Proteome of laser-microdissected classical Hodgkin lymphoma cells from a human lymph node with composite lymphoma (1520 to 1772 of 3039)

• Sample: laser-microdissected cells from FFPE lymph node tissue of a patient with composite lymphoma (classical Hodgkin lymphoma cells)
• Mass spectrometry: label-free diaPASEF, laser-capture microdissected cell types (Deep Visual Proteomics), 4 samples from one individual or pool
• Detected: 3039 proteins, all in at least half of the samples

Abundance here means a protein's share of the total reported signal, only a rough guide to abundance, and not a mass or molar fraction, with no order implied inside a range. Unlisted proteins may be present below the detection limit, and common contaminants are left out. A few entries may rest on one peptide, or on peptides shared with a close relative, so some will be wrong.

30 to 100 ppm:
• AP2-associated protein kinase 1 (AAK1) [Q2M2I8]
• Active breakpoint cluster region-related protein (ABR) [Q12979]
• 3-ketoacyl-CoA thiolase, peroxisomal (ACAA1) [P09110]
• Short/branched chain specific acyl-CoA dehydrogenase, mitochondrial (ACADSB) [P45954]
• Acyl-coenzyme A thioesterase 2, mitochondrial (ACOT2/ACOT1) [P49753]
• Malonate--CoA ligase ACSF3, mitochondrial (ACSF3) [Q4G176]
• Alpha-centractin (ACTR1A) [P61163]
• Beta-centractin (ACTR1B) [P42025]
• Alpha-adducin (ADD1) [P35611]
• Glycogen debranching enzyme (AGL) [P35573]
• S-adenosylhomocysteine hydrolase-like protein 1 (AHCYL1) [O43865]
• A-kinase anchor protein 8 (AKAP8) [O43823]
• Aldehyde dehydrogenase family 16 member A1 (ALDH16A1) [Q8IZ83]
• RNA demethylase ALKBH5 (ALKBH5) [Q6P6C2]
• AP-1 complex subunit gamma-like 2 (AP1G2) [O75843]
• AP-2 complex subunit alpha-1 (AP2A1) [O95782]
• AP-3 complex subunit delta-1 (AP3D1) [O14617]
• AP-3 complex subunit sigma-1 (AP3S1) [Q92572]
• Coatomer subunit delta (ARCN1) [P48444]
• ADP-ribosylation factor 5 (ARF5) [P84085]
• ADP-ribosylation factor GTPase-activating protein 2 (ARFGAP2) [Q8N6H7]
• Rho GTPase-activating protein 17 (ARHGAP17) [Q68EM7]
• AT-rich interactive domain-containing protein 1A (ARID1A) [O14497]
• AT-rich interactive domain-containing protein 1B (ARID1B) [Q8NFD5]
• Arylsulfatase A (ARSA) [P15289]
• Serine-protein kinase ATM (ATM) [Q13315]
• V-type proton ATPase subunit G 1 (ATP6V1G1) [O75348]
• V-type proton ATPase subunit H (ATP6V1H) [Q9UI12]
• Ataxin-3 (ATXN3) [P54252]
• BRISC and BRCA1-A complex member 2 (BABAM2) [Q9NXR7]
• Large proline-rich protein BAG6 (BAG6) [P46379]
• Tyrosine-protein kinase BAZ1B (BAZ1B) [Q9UIG0]
• BRCA2 and CDKN1A-interacting protein (BCCIP) [Q9P287]
• Mitochondrial chaperone BCS1 (BCS1L) [Q9Y276]
• Myc box-dependent-interacting protein 1 (BIN1) [O00499]
• BLOC-1-related complex subunit 6 (BORCS6) [Q96GS4]
• 3'(2'),5'-bisphosphate nucleotidase 1 (BPNT1) [O95861]
• Bromodomain-containing protein 4 (BRD4) [O60885]
• Bone marrow stromal antigen 2 (BST2) [Q10589]
• eIF5-mimic protein 2 (BZW1) [Q7L1Q6]
• Complement C1q subcomponent subunit C (C1QC) [P02747]
• Complement C4-A (C4A/C4B) [P0C0L4]
• Calcium-binding protein 39 (CAB39) [Q9Y376]
• Coiled-coil domain-containing protein 6 (CCDC6) [Q16204]
• Coiled-coil domain-containing protein 9 (CCDC9) [Q9Y3X0]
• T-cell differentiation antigen CD6 (CD6) [P30203]
• Cyclin-dependent kinase 11B (CDK11B/CDK11A) [P21127]
• Charged multivesicular body protein 2a (CHMP2A) [O43633]
• Charged multivesicular body protein 2b (CHMP2B) [Q9UQN3]
• Chloride channel CLIC-like protein 1 (CLCC1) [Q96S66]
• Cytochrome c oxidase assembly factor 3 homolog, mitochondrial (COA3) [Q9Y2R0]
• Procollagen galactosyltransferase 1 (COLGALT1) [Q8NBJ5]
• Coatomer subunit beta (COPB1) [P53618]
• Cytochrome c oxidase subunit 6A1, mitochondrial (COX6A1) [P12074]
• Cleavage and polyadenylation specificity factor subunit 3 (CPSF3) [Q9UKF6]
• Cathepsin Z (CTSZ) [Q9UBR2]
• Cytochrome b5 type B (CYB5B) [O43169]
• Dynactin subunit 2 (DCTN2) [Q13561]
• L-xylulose reductase (DCXR) [Q7Z4W1]
• Probable ATP-dependent RNA helicase DDX47 (DDX47) [Q9H0S4]
• Diablo IAP-binding mitochondrial protein (DIABLO) [Q9NR28]
• Dynein axonemal assembly factor 5 (DNAAF5) [Q86Y56]
• Dynein axonemal heavy chain 6 (DNAH6) [Q9C0G6]
• Dedicator of cytokinesis protein 8 (DOCK8) [Q8NF50]
• Cytoplasmic dynein 1 light intermediate chain 1 (DYNC1LI1) [Q9Y6G9]
• Dynein light chain roadblock-type 1 (DYNLRB1) [Q9NP97]
• Eukaryotic translation initiation factor 3 subunit E (EIF3E) [P60228]
• Zinc phosphodiesterase ELAC protein 2 (ELAC2) [Q9BQ52]
• Echinoderm microtubule-associated protein-like 2 (EML2) [O95834]
• Ectonucleoside triphosphate diphosphohydrolase 1 (ENTPD1) [P49961]
• Band 4.1-like protein 2 (EPB41L2) [O43491]
• Exosome complex component 10 (EXOSC10) [Q01780]
• Exosome complex component MTR3 (EXOSC6) [Q5RKV6]
• Protein FAM50A (FAM50A) [Q14320]
• Pre-mRNA 3'-end-processing factor FIP1 (FIP1L1) [Q6UN15]
• Peptidyl-prolyl cis-trans isomerase FKBP11 (FKBP11) [Q9NYL4]
• Protein FRG1 (FRG1) [Q14331]
• Ras GTPase-activating protein-binding protein 2 (G3BP2) [Q9UN86]
• Gamma-aminobutyric acid receptor-associated protein-like 2 (GABARAPL2) [P60520]
• Galactose-1-phosphate uridylyltransferase (GALT) [P07902]
• Glutaryl-CoA dehydrogenase, mitochondrial (GCDH) [Q92947]
• Elongation factor G, mitochondrial (GFM1) [Q96RP9]
• GMP reductase 2 (GMPR2) [Q9P2T1]
• Golgin subfamily A member 3 (GOLGA3) [Q08378]
• COP9 signalosome complex subunit 1 (GPS1) [Q13098]
• Beta-adrenergic receptor kinase 1 (GRK2) [P25098]
• General transcription factor IIF subunit 2 (GTF2F2) [P13984]
• Guanylate kinase (GUK1) [Q16774]
• Histone H1.0 (H1-0) [P07305]
• Hydroxyacylglutathione hydrolase, mitochondrial (HAGH) [Q16775]
• Guanosine-3',5'-bis(diphosphate) 3'-pyrophosphohydrolase MESH1 (HDDC3) [Q8N4P3]
• Haloacid dehalogenase-like hydrolase domain-containing protein 2 (HDHD2) [Q9H0R4]
• HLA class II histocompatibility antigen, DO alpha chain (HLA-DOA) [P06340]
• Non-histone chromosomal protein HMG-17 (HMGN2/HMGN3) [P05204]
• Heme oxygenase 2 (HMOX2) [P30519]
• (3R)-3-hydroxyacyl-CoA dehydrogenase (HSD17B8) [Q92506]
• Intercellular adhesion molecule 1 (ICAM1) [P05362]
• Importin-5 (IPO5) [O00410]
• Importin-9 (IPO9) [Q96P70]
• Integrin alpha-L (ITGAL) [P20701]
• Integrin beta-1 (ITGB1) [P05556]
• Histone acetyltransferase KAT7 (KAT7) [O95251]
• Lysine-specific demethylase 2A (KDM2A) [Q9Y2K7]
• Alpha-ketoglutarate dehydrogenase component 4 (KGD4) [P82909]
• Importin subunit alpha-7 (KPNA6) [O60684]
• Kinectin (KTN1) [Q86UP2]
• Leucine carboxyl methyltransferase 1 (LCMT1) [Q9UIC8]
• Leukocyte receptor cluster member 1 (LENG1) [Q96BZ8]
• DNA ligase 3 (LIG3) [P49916]
• Vesicular integral-membrane protein VIP36 (LMAN2) [Q12907]
• Leucine-rich repeat and calponin homology domain-containing protein 4 (LRCH4) [O75427]
• U6 snRNA-associated Sm-like protein LSm3 (LSM3) [P62310]
• Putative RNA-binding protein Luc7-like 1 (LUC7L/LUC7L2) [Q9NQ29]
• Cell growth-regulating nucleolar protein (LYAR) [Q9NX58]
• Mannosyl-oligosaccharide 1,2-alpha-mannosidase IB (MAN1A2) [O60476]
• Mitogen-activated protein kinase kinase kinase kinase 1 (MAP4K1) [Q92918]
• MAPK-interacting and spindle-stabilizing protein-like (MAPK1IP1L) [Q8NDC0]
• [F-actin]-monooxygenase MICAL1 (MICAL1) [Q8TDZ2]
• Proliferation marker protein Ki-67 (MKI67) [P46013]
• Mortality factor 4-like protein 2 (MORF4L2) [Q15014]
• DNA-3-methyladenine glycosylase (MPG) [P29372]
• Large ribosomal subunit protein uL11m (MRPL11) [Q9Y3B7]
• Large ribosomal subunit protein mL39 (MRPL39) [Q9NYK5]
• Large ribosomal subunit protein uL29m (MRPL47) [Q9HD33]
• Small ribosomal subunit protein mS26 (MRPS26) [Q9BYN8]
• Small ribosomal subunit protein bS6m (MRPS6) [P82932]
• B-lymphocyte antigen CD20 (MS4A1) [P11836]
• Interferon-induced GTP-binding protein Mx2 (MX2) [P20592]
• Myelin expression factor 2 (MYEF2) [Q9P2K5]
• Myosin light chain 4 (MYL4) [P12829]
• N-alpha-acetyltransferase 15, NatA auxiliary subunit (NAA15) [Q9BXJ9]
• Nibrin (NBN) [O60934]
• Nck-associated protein 1-like (NCKAP1L) [P55160]
• Cytochrome c oxidase subunit NDUFA4 (NDUFA4) [O00483]
• NADH dehydrogenase [ubiquinone] iron-sulfur protein 2, mitochondrial (NDUFS2) [O75306]
• BOS complex subunit NOMO1 (NOMO1) [Q15155]
• 5'(3')-deoxyribonucleotidase, cytosolic type (NT5C) [Q8TCD5]
• Cytosolic purine 5'-nucleotidase (NT5C2) [P49902]
• Cancer-related nucleoside-triphosphatase (NTPCR) [Q9BSD7]
• Acyl-coenzyme A diphosphatase NUDT19 (NUDT19) [A8MXV4]
• Nuclear RNA export factor 1 (NXF1) [Q9UBU9]
• OCIA domain-containing protein 1 (OCIAD1) [Q9NX40]
• Ubiquitin thioesterase otulin (OTULIN) [Q96BN8]
• RNA polymerase II-associated factor 1 homolog (PAF1) [Q8N7H5]
• Protein mono-ADP-ribosyltransferase PARP15 (PARP15) [Q460N3]
• Propionyl-CoA carboxylase beta chain, mitochondrial (PCCB) [P05166]
• Phosphoenolpyruvate carboxykinase [GTP], mitochondrial (PCK2) [Q16822]
• Protein-L-isoaspartate(D-aspartate) O-methyltransferase (PCMT1) [P22061]
• Phosducin-like protein 3 (PDCL3) [Q9H2J4]
• Membrane-associated progesterone receptor component 1 (PGRMC1) [O00264]
• PHD finger-like domain-containing protein 5A (PHF5A) [Q7RTV0]
• 1-phosphatidylinositol 4,5-bisphosphate phosphodiesterase gamma-2 (PLCG2) [P16885]
• Pleiotropic regulator 1 (PLRG1) [O43660]
• DNA polymerase delta catalytic subunit (POLD1) [P28340]
• DNA polymerase delta subunit 2 (POLD2) [P49005]
• Ribonucleases P/MRP protein subunit POP1 (POP1) [Q99575]
• Inorganic pyrophosphatase 2, mitochondrial (PPA2) [Q9H2U2]
• Peptidyl-prolyl cis-trans isomerase G (PPIG) [Q13427]
• Protein phosphatase 3 catalytic subunit alpha (PPP3CA) [Q08209]
• Serine/threonine-protein phosphatase 4 regulatory subunit 3A (PPP4R3A) [Q6IN85]
• Serine/threonine-protein phosphatase 6 catalytic subunit (PPP6C) [O00743]
• Serine/threonine-protein phosphatase 6 regulatory subunit 1 (PPP6R1) [Q9UPN7]
• PR domain zinc finger protein 1 (PRDM1) [O75626]
• U4/U6 small nuclear ribonucleoprotein Prp3 (PRPF3) [O43395]
• 26S proteasome non-ATPase regulatory subunit 12 (PSMD12) [O00232]
• 26S proteasome non-ATPase regulatory subunit 6 (PSMD6) [Q15008]
• Serine/threonine-protein phosphatase 2A activator (PTPA) [Q15257]
• Tyrosine-protein phosphatase non-receptor type 11 (PTPN11) [Q06124]
• Periodic tryptophan protein 1 homolog (PWP1) [Q13610]
• Glycogen phosphorylase, brain form (PYGB) [P11216]
• Ras-related protein Rab-18 (RAB18) [Q9NP72]
• Ras-related protein Rab-2A (RAB2A) [P61019]
• Ras-related protein Rab-8A (RAB8A) [P61006]
• Ran GTPase-activating protein 1 (RANGAP1) [P46060]
• RNA-binding protein 10 (RBM10) [P98175]
• Splicing factor 45 (RBM17) [Q96I25]
• RNA-binding protein 28 (RBM28) [Q9NW13]
• RNA binding motif protein, X-linked-like-1 (RBMXL1) [Q96E39]
• Replication factor C subunit 5 (RFC5) [P40937]
• Rho-related GTP-binding protein RhoG (RHOG) [P84095]
• Mitochondrial Rho GTPase 2 (RHOT2) [Q8IXI1]
• RNA-binding protein with serine-rich domain 1 (RNPS1) [Q15287]
• RNA-binding protein RO60 (RO60) [P10155]
• Large ribosomal subunit protein uL29 (RPL35) [P42766]
• Ribosomal protein S6 kinase alpha-3 (RPS6KA3/RPS6KA1) [P51812]
• Ribosomal RNA processing protein 1 homolog A (RRP1) [P56182]
• Protein S100-A8 (S100A8) [P05109]
• Histone deacetylase complex subunit SAP130 (SAP130) [Q9H0E3]
• Histone deacetylase complex subunit SAP18 (SAP18) [O00422]
• U4/U6.U5 tri-snRNP-associated protein 1 (SART1) [O43290]
• Protein transport protein Sec16A (SEC16A) [O15027]
• Protein transport protein Sec24B (SEC24B) [O95487]
• Protein transport protein Sec31A (SEC31A) [O94979]
• Plasma protease C1 inhibitor (SERPING1) [P05155]
• Sphingosine-1-phosphate lyase 1 (SGPL1) [O95470]
• Signal-induced proliferation-associated protein 1 (SIPA1) [Q96FS4]
• ADP/ATP translocase 3 (SLC25A6) [P12236]
• SWI/SNF-related matrix-associated actin-dependent regulator of chromatin subfamily A member 4 (SMARCA4) [P51532]
• SNARE-associated protein Snapin (SNAPIN) [O95295]
• U5 small nuclear ribonucleoprotein 40 kDa protein (SNRNP40) [Q96DI7]
• Sorting nexin-27 (SNX27) [Q96L92]
• Sorting nexin-6 (SNX6) [Q9UNH7]
• Proto-oncogene tyrosine-protein kinase Src (SRC) [P12931]
• Signal recognition particle subunit SRP68 (SRP68) [Q9UHB9]
• SRSF protein kinase 1 (SRPK1) [Q96SB4]
• Serine/arginine-rich splicing factor 5 (SRSF5) [Q13243]
• Serine/arginine-rich splicing factor 9 (SRSF9) [Q13242]
• Signal transducer and activator of transcription 6 (STAT6) [P42226]
• Serine-threonine kinase receptor-associated protein (STRAP) [Q9Y3F4]
• Transcription elongation factor SPT6 (SUPT6H) [Q7KZ85]
• ATP-dependent RNA helicase SUPV3L1, mitochondrial (SUPV3L1) [Q8IYB8]
• Symplekin (SYMPK) [Q92797]
• Transgelin (TAGLN) [Q01995]
• Threonine--tRNA ligase, mitochondrial (TARS2) [Q9BW92]
• Carabin (TBC1D10C) [Q8IV04]
• Transcription elongation factor A protein-like 5 (TCEAL5/TCEAL3) [Q5H9L2]
• Transcription elongation regulator 1 (TCERG1) [O14776]
• Transcription factor 7 (TCF7) [P36402]
• Telomeric repeat-binding factor 2 (TERF2) [Q15554]
• Telomeric repeat-binding factor 2-interacting protein 1 (TERF2IP) [Q9NYB0]
• Transcription factor A, mitochondrial (TFAM) [Q00059]
• THO complex subunit 2 (THOC2) [Q8NI27]
• Transducin-like enhancer protein 3 (TLE3) [Q04726]
• Transmembrane emp24 domain-containing protein 9 (TMED9) [Q9BVK6]
• Transmembrane protein 245 (TMEM245) [Q9H330]
• Mitochondrial import receptor subunit TOM20 homolog (TOMM20) [Q15388]
• Mitochondrial import receptor subunit TOM22 homolog (TOMM22) [Q9NS69]
• Mitochondrial import receptor subunit TOM70 (TOMM70) [O94826]
• DNA topoisomerase 2-beta (TOP2B) [Q02880]
• TP53-binding protein 1 (TP53BP1) [Q12888]
• Tumor protein D54 (TPD52L2) [O43399]
• TRAF-type zinc finger domain-containing protein 1 (TRAFD1) [O14545]
• tRNA (guanine(26)-N(2))-dimethyltransferase (TRMT1) [Q9NXH9]
• Multifunctional methyltransferase subunit TRM112-like protein (TRMT112) [Q9UI30]
• Tetratricopeptide repeat protein 4 (TTC4) [O95801]
• Twinfilin-1 (TWF1/TWF2) [Q12792]
• Thioredoxin reductase 2, mitochondrial (TXNRD2) [Q9NNW7]
• Ubiquitin-like modifier-activating enzyme 7 (UBA7) [P41226]
• Ubiquitin-associated protein 2 (UBAP2) [Q5T6F2]
• Ubiquitin carboxyl-terminal hydrolase 48 (USP48) [Q86UV5]
• U3 small nucleolar RNA-associated protein 4 homolog (UTP4) [Q969X6]
• Vesicle-associated membrane protein-associated protein B/C (VAPB/VAPA) [O95292]
• Non-selective voltage-gated ion channel VDAC3 (VDAC3) [Q9Y277]
• Intermembrane lipid transfer protein VPS13C (VPS13C) [Q709C8]
• Vacuolar protein sorting-associated protein 4A (VPS4A) [Q9UN37]
• Vesicle transport through interaction with t-SNAREs homolog 1A (VTI1A) [Q96AJ9]
• WASH complex subunit 2A (WASHC2A/WASHC2C) [Q641Q2]
• WD repeat-containing protein 26 (WDR26) [Q9H7D7]
• WD repeat-containing protein 37 (WDR37) [Q9Y2I8]
• Pre-mRNA-splicing regulator WTAP (WTAP) [Q15007]
• Exportin-T (XPOT) [O43592]
• DNA repair protein XRCC4 (XRCC4) [Q13426]
• Zinc finger protein ZPR1 (ZPR1) [O75312]